# fabI – Enoyl-[acyl-carrier-protein] reductase [NADH] FabI, Enterococcus faecalis

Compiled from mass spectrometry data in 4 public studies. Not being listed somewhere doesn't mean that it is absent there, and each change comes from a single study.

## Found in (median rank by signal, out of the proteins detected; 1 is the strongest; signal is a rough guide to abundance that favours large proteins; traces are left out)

• cultured cells [no. 71 of 1700 (3 studies, 49 to 540)]

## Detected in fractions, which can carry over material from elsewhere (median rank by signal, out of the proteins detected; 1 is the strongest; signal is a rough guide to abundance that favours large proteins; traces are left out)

• cultured cells, soluble fraction [no. 86 of 1500 (1 study)]

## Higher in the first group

• Enterococcus faecalis OG1RF cultures in BHI broth | 6 h vs 1 h after dilution into fresh BHI | 1.3-fold (n=3)